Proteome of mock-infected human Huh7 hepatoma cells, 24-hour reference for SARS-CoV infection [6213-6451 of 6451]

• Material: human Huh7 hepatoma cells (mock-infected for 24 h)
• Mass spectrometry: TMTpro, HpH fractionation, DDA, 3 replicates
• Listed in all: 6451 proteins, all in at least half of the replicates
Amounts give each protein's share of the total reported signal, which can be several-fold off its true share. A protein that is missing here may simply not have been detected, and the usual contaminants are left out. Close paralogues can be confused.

Rank,Gene,Accession,Protein name,Abundance (ppm)
6213,RETREG2,Q8NC44,Reticulophagy regulator 2,2.8
6214,PGAP6,Q9HCN3,Post-GPI attachment to proteins factor 6,2.8
6215,GUCY2C,P25092,Guanylyl cyclase C,2.8
6216,CTDSP1,Q9GZU7,Carboxy-terminal domain RNA polymerase II polypeptide A small phosphatase 1,2.8
6217,CCNDBP1,O95273,Cyclin-D1-binding protein 1,2.7
6218,TULP3,O75386,Tubby-related protein 3,2.7
6219,MMS22L,Q6ZRQ5,Protein MMS22-like,2.7
6220,ACTA1,P68133,"Actin, alpha skeletal muscle",2.7
6221,PRKD3,O94806,Serine/threonine-protein kinase D3,2.7
6222,F7,P08709,Coagulation factor VII,2.7
6223,ZNF445,P59923,Zinc finger protein 445,2.7
6224,SMG7,Q92540,Nonsense-mediated mRNA decay factor SMG7,2.7
6225,KANSL1,Q7Z3B3,KAT8 regulatory NSL complex subunit 1,2.7
6226,NAPEPLD,Q6IQ20,N-acyl-phosphatidylethanolamine-hydrolyzing phospholipase D,2.7
6227,DPH1,Q9BZG8,2-(3-amino-3-carboxypropyl)histidine synthase subunit 1,2.7
6228,ETV3,P41162,ETS translocation variant 3,2.6
6229,FIG4,Q92562,Polyphosphoinositide phosphatase,2.6
6230,MTSS2,Q765P7,Protein MTSS 2,2.6
6231,CEBPD,P49716,CCAAT/enhancer-binding protein delta,2.6
6232,NR2F1,P10589,COUP transcription factor 1,2.6
6233,MIGA1,Q8NAN2,Mitoguardin 1,2.6
6234,CACFD1,Q9UGQ2,Calcium channel flower homolog,2.6
6235,PTPRM,P28827,Receptor-type tyrosine-protein phosphatase mu,2.6
6236,MED19,A0JLT2,Mediator of RNA polymerase II transcription subunit 19,2.6
6237,ZSWIM8,A7E2V4,Zinc finger SWIM domain-containing protein 8,2.6
6238,KLF7,O75840,Krueppel-like factor 7,2.6
6239,SIKE1,Q9BRV8,Suppressor of IKBKE 1,2.6
6240,PHF20,Q9BVI0,PHD finger protein 20,2.6
6241,ACTN3,Q08043,Alpha-actinin-3,2.6
6242,ZNHIT2,Q9UHR6,Zinc finger HIT domain-containing protein 2,2.6
6243,CTDSPL,O15194,CTD small phosphatase-like protein,2.6
6244,SLC12A6,Q9UHW9,Solute carrier family 12 member 6,2.6
6245,CCNT2,O60583,Cyclin-T2,2.6
6246,KAT5,Q92993,Histone acetyltransferase KAT5,2.6
6247,CCL20,P78556,C-C motif chemokine 20,2.5
6248,CSPP1,Q1MSJ5,Centrosome and spindle pole-associated protein 1,2.5
6249,BRAP,Q7Z569,BRCA1-associated protein,2.5
6250,MEX3D,Q86XN8,RNA-binding protein MEX3D,2.5
6251,STRIP2,Q9ULQ0,Striatin-interacting protein 2,2.5
6252,ANK1,P16157,Ankyrin-1,2.5
6253,ZMAT5,Q9UDW3,Zinc finger matrin-type protein 5,2.5
6254,HIRIP3,Q9BW71,HIRA-interacting protein 3,2.5
6255,MTMR12,Q9C0I1,Myotubularin-related protein 12,2.5
6256,DPH2,Q9BQC3,2-(3-amino-3-carboxypropyl)histidine synthase subunit 2,2.5
6257,EBAG9,O00559,Receptor-binding cancer antigen expressed on SiSo cells,2.5
6258,ATG13,O75143,Autophagy-related protein 13,2.5
6259,FEM1B,Q9UK73,Protein fem-1 homolog B,2.5
6260,PWWP2A,Q96N64,PWWP domain-containing protein 2A,2.4
6261,MYH11,P35749,Myosin-11,2.4
6262,TONSL,Q96HA7,Tonsoku-like protein,2.4
6263,JUN,P05412,Transcription factor Jun,2.4
6264,SPAST,Q9UBP0,Spastin,2.4
6265,LZTR1,Q8N653,Leucine-zipper-like transcriptional regulator 1,2.4
6266,CENPQ,Q7L2Z9,Centromere protein Q,2.4
6267,RASSF4,Q9H2L5,Ras association domain-containing protein 4,2.4
6268,PLEKHA8,Q96JA3,Pleckstrin homology domain-containing family A member 8,2.4
6269,NOCT,Q9UK39,Nocturnin,2.4
6270,CCT6B,Q92526,T-complex protein 1 subunit zeta-2,2.4
6271,CLK4,Q9HAZ1,Dual specificity protein kinase CLK4,2.4
6272,ERP27,Q96DN0,Endoplasmic reticulum resident protein 27,2.4
6273,SLC37A3,Q8NCC5,Sugar phosphate exchanger 3,2.4
6274,EFHD1,Q9BUP0,EF-hand domain-containing protein D1,2.4
6275,TBC1D7,Q9P0N9,TBC1 domain family member 7,2.4
6276,ZNF417,Q8TAU3,Zinc finger protein 417,2.4
6277,SHKBP1,Q8TBC3,SH3KBP1-binding protein 1,2.3
6278,ARHGAP21,Q5T5U3,Rho GTPase-activating protein 21,2.3
6279,CENPL,Q8N0S6,Centromere protein L,2.3
6280,QSER1,Q2KHR3,Glutamine and serine-rich protein 1,2.3
6281,CRTC2,Q53ET0,CREB-regulated transcription coactivator 2,2.3
6282,DIS3L,Q8TF46,DIS3-like exonuclease 1,2.3
6283,ACVR2A,P27037,Activin receptor type-2A,2.3
6284,ZNF768,Q9H5H4,Zinc finger protein 768,2.3
6285,S1PR2,O95136,Sphingosine 1-phosphate receptor 2,2.3
6286,HSPA6,P17066,Heat shock 70 kDa protein 6,2.3
6287,RAP2C,Q9Y3L5,Ras-related protein Rap-2c,2.3
6288,CASD1,Q96PB1,N-acetylneuraminate (7)9-O-acetyltransferase,2.3
6289,LMBRD2,Q68DH5,G-protein coupled receptor-associated protein LMBRD2,2.2
6290,C4BPA,P04003,C4b-binding protein alpha chain,2.2
6291,C19orf25,Q9UFG5,UPF0449 protein C19orf25,2.2
6292,GLRX2,Q9NS18,"Glutaredoxin-2, mitochondrial",2.2
6293,GATA4,P43694,Transcription factor GATA-4,2.2
6294,JRKL,Q9Y4A0,Jerky protein homolog-like,2.2
6295,CENPE,Q02224,Centromere-associated protein E,2.2
6296,ARAF,P10398,Serine/threonine-protein kinase A-Raf,2.2
6297,STYX,Q8WUJ0,Serine/threonine/tyrosine-interacting protein,2.2
6298,CCDC85C,A6NKD9,Coiled-coil domain-containing protein 85C,2.2
6299,GNAZ,P19086,Guanine nucleotide-binding protein G(z) subunit alpha,2.1
6300,LTO1,Q8WV07,Protein LTO1 homolog,2.1
6301,EPHB3,P54753,Ephrin type-B receptor 3,2.1
6302,CEP350,Q5VT06,Centrosome-associated protein 350,2.1
6303,CRYM,Q14894,Ketimine reductase mu-crystallin,2.1
6304,DIP2A,Q14689,Disco-interacting protein 2 homolog A,2.1
6305,BAHD1,Q8TBE0,Bromo adjacent homology domain-containing 1 protein,2.1
6306,RPS6KB1,P23443,Ribosomal protein S6 kinase beta-1,2.1
6307,KLF12,Q9Y4X4,Krueppel-like factor 12,2.1
6308,STXBP5,Q5T5C0,Syntaxin-binding protein 5,2.1
6309,GNA14,O95837,Guanine nucleotide-binding protein subunit alpha-14,2.1
6310,PTGIS,Q16647,Prostacyclin synthase,2.1
6311,ANKRD50,Q9ULJ7,Ankyrin repeat domain-containing protein 50,2.1
6312,TEAD3,Q99594,Transcriptional enhancer factor TEF-5,2.1
6313,TLE1,Q04724,Transducin-like enhancer protein 1,2
6314,AMBRA1,Q9C0C7,Activating molecule in BECN1-regulated autophagy protein 1,2
6315,RIC1,Q4ADV7,Guanine nucleotide exchange factor subunit RIC1,2
6316,RBM7,Q9Y580,RNA-binding protein 7,2
6317,PEAK1,Q9H792,Inactive tyrosine-protein kinase PEAK1,2
6318,POM121C,A8CG34,Nuclear envelope pore membrane protein POM 121C,2
6319,RNF168,Q8IYW5,E3 ubiquitin-protein ligase RNF168,2
6320,ELAVL4,P26378,ELAV-like protein 4,2
6321,ELF1,P32519,ETS-related transcription factor Elf-1,2
6322,ATP6V1C2,Q8NEY4,V-type proton ATPase subunit C 2,2
6323,PRR14L,Q5THK1,Protein PRR14L,2
6324,AGO2,Q9UKV8,Protein argonaute-2,2
6325,FAM219A,Q8IW50,Protein FAM219A,2
6326,SEPTIN4,O43236,Septin-4,2
6327,CBLB,Q13191,E3 ubiquitin-protein ligase CBL-B,1.9
6328,ZNF629,Q9UEG4,Zinc finger protein 629,1.9
6329,ABCC6,O95255,ATP-binding cassette sub-family C member 6,1.9
6330,NADSYN1,Q6IA69,Glutamine-dependent NAD(+) synthetase,1.9
6331,ZBTB33,Q86T24,Transcriptional regulator Kaiso,1.9
6332,SRSF12,Q8WXF0,Serine/arginine-rich splicing factor 12,1.9
6333,PBX2,P40425,Pre-B-cell leukemia transcription factor 2,1.9
6334,NMT2,O60551,Glycylpeptide N-tetradecanoyltransferase 2,1.9
6335,PUM2,Q8TB72,Pumilio homolog 2,1.9
6336,L3MBTL3,Q96JM7,Lethal(3)malignant brain tumor-like protein 3,1.9
6337,TAF5L,O75529,TAF5-like RNA polymerase II p300/CBP-associated factor-associated factor 65 kDa subunit 5L,1.9
6338,NRF1,Q16656,Nuclear respiratory factor 1,1.9
6339,TPCN1,Q9ULQ1,Two pore channel protein 1,1.8
6340,TNFRSF10A,O00220,Tumor necrosis factor receptor superfamily member 10A,1.8
6341,DOLPP1,Q86YN1,Dolichyldiphosphatase 1,1.8
6342,WASF3,Q9UPY6,Actin-binding protein WASF3,1.8
6343,SULT1A2,P50226,Sulfotransferase 1A2,1.8
6344,ZNF91,Q05481,Zinc finger protein 91,1.8
6345,ARL6,Q9H0F7,ADP-ribosylation factor-like protein 6,1.8
6346,UBE2Q2,Q8WVN8,Ubiquitin-conjugating enzyme E2 Q2,1.8
6347,STK35,Q8TDR2,Serine/threonine-protein kinase 35,1.7
6348,TEAD4,Q15561,Transcriptional enhancer factor TEF-3,1.7
6349,SSBP3,Q9BWW4,Single-stranded DNA-binding protein 3,1.7
6350,LGR4,Q9BXB1,Leucine-rich repeat-containing G-protein coupled receptor 4,1.7
6351,SLC7A6,Q92536,Y+L amino acid transporter 2,1.7
6352,SBF2,Q86WG5,Myotubularin-related protein 13,1.7
6353,CDS1,Q92903,Phosphatidate cytidylyltransferase 1,1.7
6354,PCDHGB1,Q9Y5G3,Protocadherin gamma-B1,1.7
6355,ITSN2,Q9NZM3,Intersectin-2,1.7
6356,AKIRIN2,Q53H80,Akirin-2,1.7
6357,STK10,O94804,Serine/threonine-protein kinase 10,1.7
6358,ZNF362,Q5T0B9,Zinc finger protein 362,1.6
6359,TRIM16,O95361,Tripartite motif-containing protein 16,1.6
6360,SSH2,Q76I76,Protein phosphatase Slingshot homolog 2,1.5
6361,ZNHIT3,Q15649,Zinc finger HIT domain-containing protein 3,1.5
6362,LRP10,Q7Z4F1,Low-density lipoprotein receptor-related protein 10,1.5
6363,CCDC28A,Q8IWP9,Coiled-coil domain-containing protein 28A,1.5
6364,EHD2,Q9NZN4,EH domain-containing protein 2,1.5
6365,PRKAR1B,P31321,cAMP-dependent protein kinase type I-beta regulatory subunit,1.5
6366,ABHD5,Q8WTS1,1-acylglycerol-3-phosphate O-acyltransferase ABHD5,1.5
6367,GXYLT2,A0PJZ3,Glucoside xylosyltransferase 2,1.5
6368,RAB6B,Q9NRW1,Ras-related protein Rab-6B,1.5
6369,RIC8B,Q9NVN3,Chaperone Ric-8B,1.5
6370,ZNF708,P17019,Zinc finger protein 708,1.5
6371,MCM8,Q9UJA3,DNA helicase MCM8,1.5
6372,ZBTB17,Q13105,Zinc finger and BTB domain-containing protein 17,1.4
6373,LARP1B,Q659C4,La-related protein 1B,1.4
6374,HLA-F,P30511,"HLA class I histocompatibility antigen, alpha chain F",1.4
6375,EHD3,Q9NZN3,EH domain-containing protein 3,1.4
6376,NFX1,Q12986,Transcriptional repressor NF-X1,1.4
6377,ACTR3B,Q9P1U1,Actin-related protein 3B,1.4
6378,ZNF852,Q6ZMS4,Zinc finger protein 852,1.4
6379,MBTD1,Q05BQ5,MBT domain-containing protein 1,1.4
6380,PPP2R5B,Q15173,Serine/threonine-protein phosphatase 2A 56 kDa regulatory subunit beta isoform,1.4
6381,MCTS1,Q9ULC4,Malignant T-cell-amplified sequence 1,1.4
6382,WDFY3,Q8IZQ1,WD repeat and FYVE domain-containing protein 3,1.4
6383,JMY,Q8N9B5,Junction-mediating and -regulatory protein,1.3
6384,HDDC2,Q7Z4H3,5'-deoxynucleotidase HDDC2,1.3
6385,PGAP4,Q9BRR3,GPI-N-acetylgalactosamine transferase PGAP4,1.3
6386,FIGNL1,Q6PIW4,Fidgetin-like protein 1,1.3
6387,STX10,O60499,Syntaxin-10,1.3
6388,SELENOM,Q8WWX9,Selenoprotein M,1.3
6389,HPS5,Q9UPZ3,BLOC-2 complex member HPS5,1.3
6390,RPLP0P6,Q8NHW5,Putative ribosomal protein uL10-like,1.2
6391,USP9Y,O00507,Ubiquitin carboxyl-terminal hydrolase 9Y,1.2
6392,MTMR10,Q9NXD2,Myotubularin-related protein 10,1.2
6393,HLCS,P50747,Biotin--protein ligase,1.2
6394,ANAPC10,Q9UM13,Anaphase-promoting complex subunit 10,1.2
6395,MBL2,P11226,Mannose-binding protein C,1.2
6396,KHDRBS3,O75525,"KH domain-containing, RNA-binding, signal transduction-associated protein 3",1.2
6397,DAAM1,Q9Y4D1,Disheveled-associated activator of morphogenesis 1,1.2
6398,RFX2,P48378,DNA-binding protein RFX2,1.2
6399,GUCD1,Q96NT3,Protein GUCD1,1.2
6400,HLA-H,P01893,"Putative HLA class I histocompatibility antigen, alpha chain H",1.1
6401,SLC35D2,Q76EJ3,Nucleotide sugar transporter SLC35D2,1.1
6402,SLC26A11,Q86WA9,Sodium-independent sulfate anion transporter,1.1
6403,ZFAND2B,Q8WV99,AN1-type zinc finger protein 2B,1.1
6404,RB1CC1,Q8TDY2,RB1-inducible coiled-coil protein 1,1.1
6405,KMT2C,Q8NEZ4,Histone-lysine N-methyltransferase 2C,1
6406,GFER,P55789,FAD-linked sulfhydryl oxidase ALR,1
6407,ZNF568,Q3ZCX4,Zinc finger protein 568,1
6408,AGTPBP1,Q9UPW5,Cytosolic carboxypeptidase 1,1
6409,DOK1,Q99704,Docking protein 1,1
6410,ZMIZ2,Q8NF64,Zinc finger MIZ domain-containing protein 2,1
6411,ATP1A2,P50993,Sodium/potassium-transporting ATPase subunit alpha-2,1
6412,ABHD17A,Q96GS6,Alpha/beta hydrolase domain-containing protein 17A,1
6413,MLLT11,Q13015,Protein AF1q,0.99
6414,STK25,O00506,Serine/threonine-protein kinase 25,0.99
6415,VPS13D,Q5THJ4,Intermembrane lipid transfer protein VPS13D,0.97
6416,PIAS2,O75928,E3 SUMO-protein ligase PIAS2,0.94
6417,MCTS2,A0A3B3IRV3,Malignant T-cell-amplified sequence 2,0.94
6418,PIK3CD,O00329,"Phosphatidylinositol 4,5-bisphosphate 3-kinase catalytic subunit delta isoform",0.93
6419,ATP1A4,Q13733,Sodium/potassium-transporting ATPase subunit alpha-4,0.93
6420,CKM,P06732,Creatine kinase M-type,0.92
6421,CEP128,Q6ZU80,Centrosomal protein of 128 kDa,0.91
6422,TCP11L1,Q9NUJ3,T-complex protein 11-like protein 1,0.88
6423,DOP1B,Q9Y3R5,Protein DOP1B,0.87
6424,JUNB,P17275,Transcription factor JunB,0.85
6425,KPNA5,O15131,Importin subunit alpha-6,0.85
6426,LAMTOR2,Q9Y2Q5,Ragulator complex protein LAMTOR2,0.84
6427,RAPGEF1,Q13905,Rap guanine nucleotide exchange factor 1,0.77
6428,SMAD2,Q15796,Mothers against decapentaplegic homolog 2,0.76
6429,ANKRD44,Q8N8A2,Serine/threonine-protein phosphatase 6 regulatory ankyrin repeat subunit B,0.74
6430,ATP7A,Q04656,Copper-transporting ATPase 1,0.74
6431,PLXNA2,O75051,Plexin-A2,0.73
6432,ZFP64,Q9NTW7,Zinc finger protein 64,0.71
6433,KLHL12,Q53G59,Kelch-like protein 12,0.71
6434,PNPLA4,P41247,Patatin-like phospholipase domain-containing protein 4,0.69
6435,EPB41L1,Q9H4G0,Band 4.1-like protein 1,0.66
6436,ANP32D,O95626,Acidic leucine-rich nuclear phosphoprotein 32 family member D,0.65
6437,ELAVL2,Q12926,ELAV-like protein 2,0.64
6438,MAPKAPK3,Q16644,MAP kinase-activated protein kinase 3,0.57
6439,SLC4A10,Q6U841,Sodium-driven chloride bicarbonate exchanger,0.54
6440,RPL22L1,Q6P5R6,Ribosomal protein eL22-like,0.54
6441,CBR3,O75828,Carbonyl reductase [NADPH] 3,0.54
6442,CHD6,Q8TD26,Chromodomain-helicase-DNA-binding protein 6,0.52
6443,ING1,Q9UK53,Inhibitor of growth protein 1,0.52
6444,UGT2A3,Q6UWM9,UDP-glucuronosyltransferase 2A3,0.51
6445,NCOR2,Q9Y618,Nuclear receptor corepressor 2,0.51
6446,ATG2B,Q96BY7,Autophagy-related protein 2 homolog B,0.49
6447,EHBP1L1,Q8N3D4,EH domain-binding protein 1-like protein 1,0.45
6448,ATP2A1,O14983,Sarcoplasmic/endoplasmic reticulum calcium ATPase 1,0.34
6449,PRKACG,P22612,cAMP-dependent protein kinase catalytic subunit gamma,0.32
6450,MYO18B,Q8IUG5,Unconventional myosin-XVIIIb,0.25
6451,FMNL3,Q8IVF7,Formin-like protein 3,0.24